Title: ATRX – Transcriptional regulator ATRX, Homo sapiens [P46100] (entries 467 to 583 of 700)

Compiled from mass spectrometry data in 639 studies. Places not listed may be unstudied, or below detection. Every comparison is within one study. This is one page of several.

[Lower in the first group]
- human 22Rv1 prostate cancer cells | long-term zinc treatment vs untreated | 1.6× (n=3)
- human A549-ACE2 cells | tubercidin vs DMSO, SARS-CoV infected | 1.6× (n=4)
- primary B cells isolated from human peripheral blood and cultured | EBV infection (2 days) vs uninfected | 1.5× (n=3)
- primary B cells isolated from human peripheral blood and cultured | EBV infection (4 days) vs uninfected | 2.1× (n=3)
- primary B cells isolated from human peripheral blood and cultured | EBV infection (7 days) vs uninfected | 2× (n=3)
- primary B cells isolated from human peripheral blood and cultured | EBV infection (14 days) vs uninfected | 2× (n=3)
- primary B cells isolated from human peripheral blood and cultured | EBV infection (28 days) vs uninfected | 1.9× (n=3)
- differentiated epithelial cells of human colon organoids grown in vitro vs stem cells of human colon organoids grown in vitro | differentiated cells vs stem cells | 1.6× (n=3)
- 10-week cortical organoids differentiated from human induced pluripotent stem cells vs human induced pluripotent stem cells (UCLiOO017-A-1 line) | cortical organoids (BrainPhys medium) vs undifferentiated iPSCs | 1.6× (n=3)
- human DU145 prostate cancer cells | menadione vs untreated | 1.8× (n=4)
- human gingival fibroblasts cultured in vitro | HSV-1 infection 36 h vs 0 h | 1.5× (n=3)
- human gingival fibroblasts cultured in vitro | HSV-1 infection 48 h vs 0 h | 1.6× (n=3)
- human gingival fibroblasts cultured in vitro | HSV-1 infection 72 h vs 0 h | 1.7× (n=3)
- human HAP1 cells | IFNα2a vs untreated, in USP18 knockout | quantified only in KO (n=3)
- human HCT116 colorectal cancer cells | BRG1 knockout after 8 months vs early time point | 1.6× (n=2)
- human HEK293T cells | NDUFA8 knockout vs wild type | 1.6× (n=3)
- human HEK293T cells | NDUFS2 knockout vs wild type | 2.8× (n=3)
- human HEK293T cells | ATP5PD knockout vs wild type | 1.6× (n=3)
- human HT-1080 cells | PSTK knockout vs wild type, both treated with BSO | 2.4× (n=5)
- human hTERT RPE-1 retinal pigment epithelial cells | ionizing radiation-induced senescence vs proliferating cells | 1.5× (n=4)
- proliferative early-passage human IMR90 lung fibroblasts | Inflachromene (5 days) vs untreated | 1.5× (n=3)
- induced hepatocytes differentiated from human iPSCs in culture vs human induced pluripotent stem cells | induced hepatocytes vs iPSCs, both control | 2.1× (n=5)
- H9 human embryonic stem cells differentiating into induced neurons by NGN2 induction | day 8 vs day 0 of neuronal differentiation | 1.5× (n=2)
- H9 human embryonic stem cells differentiating into induced neurons by NGN2 induction | day 10 vs day 0 of neuronal differentiation | 1.3× (n=2)
- laser-microdissected inner epidermis (excluding stratum corneum) of human skin biopsies | lesional vs non-lesional skin of psoriasis patients | 1.9× (n=8)
- human iPSC-derived cardiomyocytes | day 60 vs day 5 of maturation, cTnC D65A mutant | 1.9× (n=3)
- human iPSC-derived endothelial cells vs human induced pluripotent stem cells | iPSC-derived endothelial cells (day 21) vs undifferentiated iPSCs | 2.6× (n=3)
- human Ff-I01 iPSCs differentiated into hepatocyte-like cells in 2D culture | day 4 of differentiation vs day 0 iPSCs | 1.4× (n=2)
- human Ff-I01 iPSCs differentiated into hepatocyte-like cells in 2D culture | day 17 of differentiation vs day 0 iPSCs | 1.8× (n=2)
- human Ff-I01 iPSCs differentiated into hepatocyte-like cells in 2D culture | day 21 of differentiation vs day 0 iPSCs | 2.9× (n=3)
- human jejunal enteroids derived from adult stem cells | apical-out suspension culture vs Matrigel culture, both in differentiation medium for 6 days | 2.4× (n=4)
- iPSC-derived kidney organoids at day 20 of differentiation | hypoxia (1% O2, 48 h) vs normoxia at day 20 | 1.7× (n=4)
- human LNCaP cells grown in charcoal-stripped serum medium | 10 nM R1881 vs ethanol vehicle | 1.6× (n=3)
- laser-microdissected cells from FFPE lymph node tissue of a patient with composite lymphoma | classical Hodgkin lymphoma cells vs small lymphocytic lymphoma cells | 3.7× (n=4, technical repeats)
- pancreatic cells differentiated in vitro from human embryonic stem cell line HUES8 | day 59 duct-like organoids vs day 13 pancreatic progenitors | 1.4× (n=3)
- human PC3 cells | compound T (48 h) vs DMSO | 1.7× (n=3)
- in vitro differentiated human SGBS adipocytes | 10 µM TBBPA vs DMSO (8 days) | 2.1× (n=4)
- in vitro differentiated human SGBS adipocytes | 10 µM TCBPA vs DMSO (8 days) | 1.6× (n=4)
- human SH-SY5Y neuroblastoma cells | retinoic acid (7 days) vs vehicle | 2.1× (n=3)
- human SH-SY5Y neuroblastoma cells | FT671 vs DMSO, undifferentiated | 1.5× (n=3)
- tissue-engineered human veins | reconditioning with whole blood vs decellularized | 1.5× (n=15)
- human VL-17A cells (HepG2 derivative overexpressing alcohol dehydrogenase and CYP2E1) | 100 mM ethanol for 48 h vs untreated | 1.6× (n=5)
- human WERI-RB1 retinoblastoma cells | etoposide-resistant WERI-ETOR vs parental WERI-RB1 | 1.8× (n=5)

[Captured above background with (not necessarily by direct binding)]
- RIME pull-downs from human 42D enzalutamide-resistant prostate cancer cells | ARNTL pull-down vs IgG, enzalutamide-resistant 42D cells | 6.1× (n=4)
- streptavidin pull-downs of biotinylated proteins from human A549 cells expressing BRD9-TurboID vs streptavidin pull-downs of biotinylated proteins from human A549 cells expressing mCherry-TurboID | BRD9-TurboID vs mCherry-TurboID control | 8.2× (n=3)
- co-immunoprecipitations from human A549-ACE2 cells | anti-SND1 pull-down vs IgG, uninfected cells | 2.6× (n=2)
- PPAT co-immunoprecipitations from human MTHFD1 K56R cells vs IgG co-immunoprecipitations from human MTHFD1 K56R cells | PPAT antibody vs IgG control | quantified only in PPAT IP, NUDT5 WT (n=3)
- BioID proximity-labeling pull-downs from human Flp-In T-REx 293 cells | BirA-ADAR1 p110 EAA mutant vs BirA-GFP, untreated | quantified only in p110 EAA untreated (n=3)
- UV-crosslinked human HCT116 cells, RNA-crosslinked proteins released by targeted RNase H digestion | RNase H digestion of 28S rRNA vs no RNase H | 2.2× (n=5)
- streptavidin pull-downs from human HEK293 cells | tLT330-BirA*Flag pull-down vs BirA*Flag alone | 3.3× (n=3)
- streptavidin pull-downs from human 293T cells expressing TurboID | TurboID-FOXD1 pull-down vs TurboID alone | quantified only in FOXD1 bait (n=3)
- streptavidin pull-downs of biotinylated proteins from human HEK293T cells expressing miniTurbo fusions | MAFG miniTurbo pull-down (DMSO) vs NLS-miniTurbo control | 7.2× (n=2)
- streptavidin pull-downs of biotinylated proteins from human HEK293T cells expressing miniTurbo fusions | ZNF746 miniTurbo pull-down (DMSO) vs NLS-miniTurbo control | quantified only in ZNF746 DMSO (n=3)
- streptavidin pull-downs of biotinylated proteins from live human HEK293T cells expressing APEX2 constructs | APEX2-lamin A fusion vs free APEX2 | 3.5× (n=4)
- native mononucleosome chromatin immunoprecipitates from human HEK293T cells | VPS72 antibody IP vs GFP antibody IP | quantified only in VPS72 IP (n=2)
- centrosome-bait immunoprecipitates from iPSC-derived human neural stem cells (day 15) | CDK5RAP2 pull-down vs no-antibody control, DMSO-treated | quantified only in CDK5RAP2 DMSO (n=4)
- centrosome-bait immunoprecipitates from iPSC-derived human neural stem cells (day 15) | CDK5RAP2 pull-down vs no-antibody control, both nocodazole-treated | quantified only in CDK5RAP2 nocodazole (n=4)
- RIME pull-downs from human LNCaP prostate cancer cells | ARNTL pull-down vs IgG, cells in FBS | 5.8× (n=4)
- RIME pull-downs from human LNCaP prostate cancer cells | ARNTL pull-down vs IgG, cells treated with enzalutamide for 48 h | 3.7× (n=4)
- streptavidin pull-downs after antibody-targeted ProtA-Turbo biotinylation in human MCF7 cells | H3K9me3-targeted ProtA-Turbo vs IgG-targeted control | 25× (n=3)
- streptavidin pull-downs of biotinylated proteins from human MRC-5/hTERT lung fibroblasts expressing TurboID fusions | IRF9-TurboID vs TurboID-GFP, both with IFN-α2 for 20 min | 17× (n=3)
- streptavidin pull-downs of biotinylated proteins from human MRC-5/hTERT lung fibroblasts expressing TurboID fusions | IRF9-TurboID vs TurboID-GFP, both with IFN-α2 for 120 min | 29× (n=3)
- anti-MFN2 immunoprecipitations from human MShef11 embryonic stem cells vs anti-IgG control immunoprecipitations from human MShef11 embryonic stem cells | MFN2 pull-down vs IgG control pull-down, in wild-type cells | 3× (n=3)
- streptavidin pull-downs from patient-derived glioblastoma culture U3017MG | surface-biotinylated capture vs control capture, hypoxia | 7× (n=3)
- streptavidin pull-downs of biotinylated proteins from human RKO cells expressing TurboID-TRIM52 vs streptavidin pull-downs of biotinylated proteins from human RKO cells expressing TurboID-EGFP | TurboID-TRIM52 pull-down vs TurboID-EGFP pull-down, both with epoxomicin | 2.6× (n=3)
- streptavidin pull-downs of biotinylated proteins from human RPE1 cells stably expressing mCherry-p62 | miniTurbo-mCherry-p62 proximity labelling vs mCherry-p62 without miniTurbo | 4× (n=4)
- anti-EdU/streptavidin pull-downs of repaired chromatin from hTert-immortalised human skin fibroblasts | UVC-irradiated EdU-labelled vs UVC-irradiated unlabelled | 3.5× (n=3)
- streptavidin pull-downs after antibody-targeted ProtA-Turbo biotinylation in human U937 cells | H3K9me3-targeted ProtA-Turbo vs IgG-targeted control | 44× (n=3)
- RIME chromatin pull-downs from human VCaP cells | SUMO2/3 pull-down vs IgG control pull-down, vehicle-treated | 78× (n=3)
- RIME chromatin pull-downs from human VCaP cells | AR pull-down vs normal rabbit serum control pull-down, both with DHT for 2 h | quantified only in AR DMSO DHT (n=3)

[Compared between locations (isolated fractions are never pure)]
- Homo sapiens | blood outgrowth endothelial cells vs umbilical vein endothelial cells, both untreated | 1.6× lower (n=3)
- Homo sapiens CD4+ T cells | nucleus vs cytosol, resting cells | 6.5× higher (n=3)
- microdissected layers of human developing neocortex | cortical plate vs ventricular zone | 2.5× higher (n=4, technical repeats)
- Homo sapiens cultured cells | nucleus vs cytoplasm in mock-infected cells | 17× higher (n=4)
- Homo sapiens | foreskin fibroblasts vs HS980 embryonic stem cells | 1.7× lower (n=3)
- Homo sapiens foreskin fibroblasts | nuclear vs cytoplasmic fraction, mock-infected | 8.8× higher (n=3)
- human HEK293T cells expressing cleavable epitope-tagged REEP5 | microsomes vs cell lysate | 1.5× lower (n=3)
- human HEK293T cells expressing cleavable epitope-tagged SEC61b | microsomes vs cell lysate | 1.7× lower (n=3)
- Homo sapiens | HepG2 cells vs PH5CH hepatocytes | 2.3× lower (n=3)
- Homo sapiens | HLE cells vs PH5CH hepatocytes | 1.9× lower (n=3)
- Homo sapiens | HUVECs vs iPSCs | 2.7× lower (n=3)
- Homo sapiens iPSC-derived cortical neurons | neurites vs somata, wild-type ZNF804A | 2.4× lower (n=5)
- human neural stem cells | nucleus vs whole cell input | 7× higher (n=4)
- human neural stem cells | nucleus vs cytosol | 12× higher (n=4)
- Homo sapiens | hSYN1::dTomato+ neurons vs SOX2::EGFP+ progenitors at day 40 | 1.4× higher (n=3)
- Homo sapiens | RKO cells vs iPSCs | 1.7× lower (n=3)

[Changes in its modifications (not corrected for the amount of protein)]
- K1127 acetylation (P46100): human HAP1 cells | MS-275 (3 µM, 24 h) vs untreated | 1.4× higher (n=3)
- K773 acetylation (P46100): human HAP1 cells | MS-275 (3 µM, 24 h) vs untreated | 1.8× higher (n=3)
- K866 acetylation (P46100): human HAP1 cells | MS-275 (3 µM, 24 h) vs untreated | 1.5× higher (n=3)
- S1061 phosphorylation (P46100): human MDA-MB-231 breast cancer cells | PPP1R9B knockout vs parental cells | 2.6× lower (n=3)
- S1061 phosphorylation (P46100): human SW-480 colorectal adenocarcinoma cells | LB-100 (4 µM, 12 h) vs untreated | 1.6× lower (n=4)
- S1076 phosphorylation (P46100): human OVCAR-8 ovarian cancer cells | brigatinib (2.5 µM, 24 h) vs untreated | 1.7× higher (n=3)
- S1110 phosphorylation (P46100): human pancreatic ductal adenocarcinoma cells | copanlisib (24 h) vs vehicle control (24 h) | 1.7× higher (n=3)
- S1124 phosphorylation (P46100): human PANC-1 pancreatic carcinoma cells | vvDD-IL2 vaccinia virus infection vs mock | 1.4× lower (n=4)
- S1156 phosphorylation (P46100): human OVCAR-8 ovarian cancer cells | brigatinib (2.5 µM, 24 h) vs untreated | 1.6× higher (n=3)
- S1161 phosphorylation (P46100): human PANC-1 pancreatic carcinoma cells | vvDD-IL2 vaccinia virus infection vs mock | 1.3× lower (n=4)
- S1322 and/or S1324 and/or S1326 phosphorylation (P46100): human SW-480 colorectal adenocarcinoma cells | LB-100 (4 µM, 12 h) vs untreated | 2.1× lower (n=4)
- S1348 phosphorylation (P46100): human SW-480 colorectal adenocarcinoma cells | LB-100 (4 µM, 12 h) vs untreated | 2× lower (n=4)
- S1348 and/or S1352 phosphorylation (P46100): human Jurkat T cells | activation for 6 h vs unstimulated | 2.5× higher (n=3)
- S1348 and/or S1352 phosphorylation (P46100): human retinal pigment epithelial cells | okadaic acid vs untreated | 1.4× lower (n=3)
- S1352 phosphorylation (P46100): human SW-480 colorectal adenocarcinoma cells | LB-100 (4 µM, 12 h) vs untreated | 1.8× lower (n=4)
- S1527 phosphorylation (P46100): human NCI-H358 lung cancer cells | MRTX1257 (24 h) vs DMSO | 1.5× lower (n=4)
- S1527 phosphorylation (P46100): human MIA PaCa-2 pancreatic cancer cells | MRTX1257 (24 h) vs DMSO | 1.6× lower (n=4)
- S1527 phosphorylation (P46100): human pancreatic ductal adenocarcinoma cells | copanlisib plus subasumstat (24 h) vs vehicle control (24 h) | 1.7× lower (n=3)
- S1527 phosphorylation (P46100): human retinal pigment epithelial cells | USP7 inhibitor (2 h) vs untreated | 1.6× lower (n=3)
- S1527 phosphorylation (P46100): human retinal pigment epithelial cells | USP7 inhibitor (4 h) vs untreated | 1.6× lower (n=2)
- S1527 phosphorylation (P46100): human retinal pigment epithelial cells | okadaic acid vs untreated | 1.6× lower (n=3)
- S1527 phosphorylation (P46100): human RPE1 epithelial cells | DYRK1B-SFB overexpression (doxycycline, 36 h) vs DYRK1B control line | 3.5× lower (n=2)
- S1527 phosphorylation (P46100): human RPE-1 retinal pigment epithelial cells | kinase-dead DYRK1A(K188R)-SFB vs wild-type DYRK1A-SFB overexpression | 4.1× higher (n=4)
- S1527 phosphorylation (P46100): human SW837 colorectal cancer cells | MRTX1257 (72 h) vs DMSO | 1.5× lower (n=4)
- S1527 phosphorylation (P46100): human U251 glioblastoma cells | 10 µM ALGERNON (72 h) vs untreated | 1.6× higher (n=4)
- S1978 phosphorylation (P46100): human MIA PaCa-2 cells | 10% serum (10 min) vs untreated | 8× lower (n=4)
- S1980 phosphorylation (P46100): human HaCaT cells | 10% serum (10 min) vs untreated | 4.2× higher (n=4)
- S1990 phosphorylation (P46100): human U251 glioblastoma cells | 10 µM ALGERNON (72 h) vs untreated | 2.6× lower (n=4)
- S1992 phosphorylation (P46100): human HepG2 cells | 10% serum (10 min) vs untreated | 120× lower (n=4)
- S1992 phosphorylation (P46100): human SW837 colorectal cancer cells | MRTX1257 (72 h) vs DMSO | 1.4× higher (n=4)
- S1995 phosphorylation (P46100): human NCI-H358 lung cancer cells | MRTX1257 (24 h) vs DMSO | 1.3× lower (n=4)